# HexCer 43:2;O3

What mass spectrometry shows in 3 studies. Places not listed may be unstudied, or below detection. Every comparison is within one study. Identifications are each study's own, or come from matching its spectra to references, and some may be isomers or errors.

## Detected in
- HEK293 cells (Homo sapiens) [1 study]
- superior frontal grey matter (Homo sapiens) [1 study]
- superior frontal white matter (Homo sapiens) [1 study]
- superior parietal grey matter (Homo sapiens) [1 study]
- superior parietal white matter (Homo sapiens) [1 study]
- brain (Mesocricetus auratus) [1 study]